# Caenorhabditis elegans tmyb-1 – TOM1-like protein 2

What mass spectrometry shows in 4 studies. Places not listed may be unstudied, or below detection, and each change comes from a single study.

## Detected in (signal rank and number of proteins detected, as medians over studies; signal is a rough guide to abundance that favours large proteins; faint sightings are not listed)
whole organism: #1000 of 4400 (2 studies)
embryo: #1100 of 1900 (1 study)

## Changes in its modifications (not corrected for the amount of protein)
K393 ubiquitination (diGly remnant on lysine) (H2KYH5): rpn-6 RNAi vs empty-vector RNAi, in whole day-5 adult Caenorhabditis elegans worms: 3.7-fold lower (n=3)